# Homo sapiens Kelch-like protein 11 (KLHL11)

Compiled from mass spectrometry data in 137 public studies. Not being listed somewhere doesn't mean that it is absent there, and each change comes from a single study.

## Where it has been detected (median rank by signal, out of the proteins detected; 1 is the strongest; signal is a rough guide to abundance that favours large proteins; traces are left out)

  OE33 cells  rank 1400 of 5500 (1 study)
  22Rv1 cells  rank 2900 of 7300 (1 study)
  TIG-3 cells  rank 3300 of 6700 (1 study)
  K562 cells  rank 3800 of 8100 (5 studies, 3000 to 5100)
  IMR-90 cells  rank 3800 of 7500 (1 study)
  A375 cells  rank 3900 of 7900 (2 studies, 2600 to 5200)
  SCaBER cells  rank 3300 of 5400 (1 study)
  KYSE-270 cells  rank 4100 of 8300 (1 study)
  AGS cells  rank 3300 of 5200 (2 studies)
  THP-1 macrophages  rank 3900 of 7100 (1 study)
  THP-1 macrophages (Homo sapiens with Vaccinia virus)  rank 4000 of 7200 (1 study)
  KBM-7 cells  rank 4200 of 7500 (1 study)
  MIA PaCa-2 cells  rank 3900 of 6500 (2 studies, 3700 to 4100)
  HUVEC  rank 4300 of 7900 (2 studies, 3000 to 5600)
  2-cell embryo  rank 3800 of 6100 (1 study)
  RKO cells  rank 3900 of 6300 (2 studies, 3200 to 4700)
  HEK293 cells  rank 4200 of 7100 (16 studies, middle half 3600 to 4800)
  lymphoma cell lines  rank 4800 of 9100 (1 study)
  kidney tubular epithelial cells  rank 4800 of 9200 (1 study)
  BT-549 cells  rank 4300 of 7500 (1 study)
  SEM cells  rank 4500 of 8100 (1 study)
  melanoma cells  rank 4300 of 7400 (1 study)
  glioma stem cells  rank 4200 of 7000 (1 study)
  endothelial colony forming cells  rank 4600 of 8300 (1 study)
  SUM159PT cells  rank 4400 of 7200 (1 study)
  Flp-In T-REx 293 cells  rank 4700 of 8300 (1 study)
  SW480 cells  rank 4700 of 8200 (4 studies, 3300 to 5400)
  HT-1080 cells  rank 4800 of 8500 (2 studies, 3900 to 5600)
  MRC-5 cells (Homo sapiens with Simian adenovirus Y25 with Severe acute respiratory syndrome coronavirus 2)  rank 4000 of 5900 (1 study)
  DAOY cells  rank 4400 of 7000 (1 study)
  MRC-5 cells  rank 4000 of 5900 (1 study)
  Flp-In 293 cells  rank 4600 of 7700 (1 study)
  HEK293T cells  rank 4500 of 7500 (12 studies, middle half 3400 to 4800)
  GAMG cells  rank 4500 of 7400 (1 study)
  white matter  rank 4400 of 6900 (1 study)
  HCT116 cells  rank 5000 of 8700 (5 studies, 4400 to 5400)
  induced neurons  rank 4700 of 7600 (3 studies, 2700 to 4900)
  NCI-H2030 cells  rank 4800 of 7900 (1 study)
  D283 Med cells  rank 5300 of 9600 (1 study)
  U2OS cells  rank 5000 of 8700 (3 studies, 3400 to 5700)
  1BR3-hTERT cells  rank 4700 of 7400 (1 study)
  QBI-293 cells  rank 4500 of 7000 (1 study)
  SH-SY5Y cells  rank 5300 of 9400 (4 studies, 3000 to 6200)
  sperm  rank 4500 of 6800 (2 studies, 3400 to 5600)
  MDA-MB-231 cells  rank 5300 of 9300 (4 studies, 4400 to 5900)
  SW620 cells  rank 4900 of 7900 (1 study)
  A431 cells  rank 4900 of 7900 (1 study)
  PC-3 cells  rank 4800 of 7500 (1 study)
  prostate cancer cells  rank 5400 of 9600 (1 study)
  VCaP cells  rank 4700 of 7100 (1 study)
  BLM cells  rank 4900 of 7700 (1 study)
  fibroblasts  rank 4600 of 6800 (1 study)
  NALM-6 cells  rank 5000 of 8100 (1 study)
  A549 cells (Homo sapiens with Simian adenovirus Y25 with Severe acute respiratory syndrome coronavirus 2)  rank 4500 of 6400 (1 study)
  HEK293 Flp-In cells  rank 5200 of 8400 (1 study)
  NCI-H1975 cells  rank 5000 of 7900 (1 study)
  foreskin fibroblasts  rank 5300 of 9000 (1 study)
  SaOS-2 cells  rank 4700 of 7000 (1 study)
  LS180 cells  rank 5900 of 11000 (1 study)
  OVCAR-8 cells  rank 4600 of 6600 (1 study)
  SK-MEL-147 cells  rank 5100 of 8000 (1 study)
  BT-474 cells  rank 5100 of 8000 (2 studies, 4100 to 6100)
  induced pluripotent stem cells  rank 5100 of 8100 (3 studies, 3400 to 6300)
  iPSC-derived neuronal cells  rank 5000 of 7600 (1 study)
  A549 cells  rank 5300 of 8700 (4 studies, 4100 to 6200)
  trophectoderm-like cells  rank 5300 of 8600 (1 study)
  Jurkat cells  rank 5000 of 7700 (3 studies, 4600 to 5500)
  MCF-7 cells  rank 5000 of 7600 (6 studies, 3700 to 5600)
  glioblastoma cells  rank 5400 of 8700 (2 studies, 5000 to 5900)
  OCI-Ly1 cells  rank 5200 of 7900 (1 study)
  MCF7 and T47D cells  rank 5000 of 7400 (1 study)
  COR-L24 cells  rank 5400 of 8500 (1 study)
  LPS141 cells  rank 5300 of 8200 (1 study)
  H441 cells  rank 5100 of 7600 (1 study)
  1321N1 cells  rank 6100 of 11000 (1 study)
  293T cells  rank 5200 of 7600 (1 study)
  DLD-1 cells  rank 5800 of 9300 (2 studies, 5700 to 5800)
  293T cells (Homo sapiens with Severe acute respiratory syndrome coronavirus 2)  rank 5200 of 7600 (1 study)
  SK-MEL-28 cells  rank 6200 of 11000 (1 study)
  LM2 cells  rank 5100 of 7400 (1 study)
  HAP1 cells  rank 5400 of 8000 (4 studies, 4800 to 5900)
  prefrontal cortex  rank 5600 of 8500 (1 study)
  MM.1S cells  rank 5500 of 8300 (1 study)
  Huh7 cells  rank 6300 of 11000 (1 study)
  HepG2 cells  rank 5500 of 8200 (1 study)
  HT-29 cells  rank 5900 of 9400 (2 studies, 5300 to 6500)
  HFFF-TERT fibroblasts (Homo sapiens with Human betaherpesvirus 5)  rank 5400 of 7800 (1 study)
  SK-MEL-2 cells  rank 5500 of 8000 (1 study)
  MV4-11 cells  rank 5700 of 8400 (2 studies, 5100 to 6200)
  HMC3 cells  rank 5600 of 8200 (1 study)
  TT cells  rank 5600 of 8100 (1 study)
  embryonic stem cells  rank 6100 of 9300 (2 studies, 6000 to 6200)
  MDA-MB-468 cells  rank 6600 of 11000 (1 study)
  HaCaT cells  rank 5800 of 8400 (3 studies, 3500 to 6400)
  embryoid bodies  rank 6500 of 9500 (1 study)
  Merkel cell carcinoma xenograft tumor (Homo sapiens with Mus musculus)  rank 7300 of 11000 (1 study)

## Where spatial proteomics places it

  cytosol  U2OS cells, NCI-H1568 cells, NCI-H727 cells, HEK293 cells, SGBS preadipocytes

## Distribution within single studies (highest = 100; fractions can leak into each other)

  KYSE-270 cells 100, COR-L24 cells 64, TT cells 41, SU.86.86 cells 1

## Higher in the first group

  human A375 melanoma cells; CR-1-31-B (10 nM, 36 h) vs DMSO: 2.7-fold (n=4)
  BRAF-inhibitor-resistant human A375R melanoma cells selected with PLX4032; CR-1-31-B (10 nM, 36 h) vs DMSO: 1.8-fold (n=4)
  primary B cells isolated from human peripheral blood and cultured; EBV infection (2 days) vs uninfected: 1.6-fold (n=3)
  human HEK293 cells; AOX expression in COX6B1 knockout vs COX6B1 knockout: 1.6-fold (n=3)
  human HEK293T cells; MLN4924 (2 µM, 24 h) vs DMSO: 1.8-fold (n=3)
  H9 human embryonic stem cells differentiating into induced neurons by NGN2 induction; day 1 vs day 0 of neuronal differentiation: 1.4-fold (n=2)
  H9 human embryonic stem cells differentiating into induced neurons by NGN2 induction; day 2 vs day 0 of neuronal differentiation: 1.5-fold (n=2)
  H9 human embryonic stem cells differentiating into induced neurons by NGN2 induction; day 4 vs day 0 of neuronal differentiation: 1.4-fold (n=2)
  H9 human embryonic stem cells differentiating into induced neurons by NGN2 induction; day 6 vs day 0 of neuronal differentiation: 1.6-fold (n=2); this study has 3 more such comparisons
  human iPSC-derived cells carrying doxycycline-inducible NGN2, cultured feeder-free; day 7 of neuronal induction vs undifferentiated iPSCs: 1.8-fold (n=3)
  human iPSC-derived cells carrying doxycycline-inducible NGN2, cultured feeder-free; day 14 of neuronal induction vs undifferentiated iPSCs: 1.9-fold (n=3)
  human KOLF2.1J iPSCs differentiated into neurons in culture; day 10 of neuronal differentiation vs undifferentiated iPSCs: 1.9-fold (n=5)
  human KOLF2.1J iPSCs differentiated into neurons in culture; day 14 of neuronal differentiation vs undifferentiated iPSCs: 2.1-fold (n=5)
  human KOLF2.1J iPSCs differentiated into neurons in culture; day 21 of neuronal differentiation vs undifferentiated iPSCs: 1.7-fold (n=5)
  in vitro differentiated human SGBS adipocytes; 10 µM TBBPA vs DMSO (8 days): 3-fold (n=4)
  in vitro differentiated human SGBS adipocytes; 10 µM TCBPA vs DMSO (8 days): 2.7-fold (n=4)
  human WERI-RB1 retinoblastoma cells; etoposide-resistant WERI-ETOR vs parental WERI-RB1: 1.9-fold (n=5)

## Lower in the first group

  human HEK293 cells; COX6B1 knockout vs wild type: 1.7-fold (n=3)
  human HEK293T cells; DMAC1 knockout vs wild type: 2.5-fold (n=3)
  human HT-1080 cells; PSTK knockout vs wild type, both treated with BSO: 1.9-fold (n=5)
  human iPSC-derived (KOLF2.1J) neurons differentiated for 21 days; HSV-1 (MOI 0.1, 5 days) vs mock infection: 1.6-fold (n=3)
  human LNCaP cells grown in charcoal-stripped serum medium; 10 nM R1881 vs ethanol vehicle: 1.7-fold (n=3)
  human LNCaP cells; compound T (48 h) vs DMSO: 2.4-fold (n=3)
  human MM.1S multiple myeloma cells; E14 (1 µM, 18 h) vs DMSO: 2.7-fold (n=4)
  human OE33 oesophageal adenocarcinoma cells; radioresistant OE33R vs parental radiosensitive OE33P: 1.6-fold (n=4)
  human PC3 cells; compound T (48 h) vs DMSO: 2.5-fold (n=3)
  human SW1222 colorectal cancer cells; hypoxia vs normoxia, both at pH 6.4: 2.4-fold (n=3)
  human SW1222 colorectal cancer cells; acidic pH 6.4 vs pH 7.4, both in hypoxia: 1.9-fold (n=3)

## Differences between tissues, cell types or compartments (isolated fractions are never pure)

  Homo sapiens CD4+ T cells; nucleus vs cytosol, resting cells: 2.1-fold lower (n=3)
  Homo sapiens CD4+ T cells; membrane/organelle fraction vs cytosol, resting cells: 2.4-fold lower (n=3)
  human HEK293T cells expressing cleavable epitope-tagged REEP5; microsomes vs cell lysate: 1.5-fold lower (n=3)